**Candida albicans RLP24, Ribosome biogenesis protein RLP24**

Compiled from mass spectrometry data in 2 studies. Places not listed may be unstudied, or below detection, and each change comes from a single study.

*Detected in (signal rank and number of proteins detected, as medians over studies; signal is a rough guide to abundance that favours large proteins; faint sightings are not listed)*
• cultured cells  no. 630 of 4300 (1 study)

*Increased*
• Candida albicans SC5314 cells | Spider medium vs YNB minimal medium | 3.2-fold (n=4)

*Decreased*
• Candida albicans cells | 15 min copper stress vs before copper, wild type | 1.7-fold (n=3)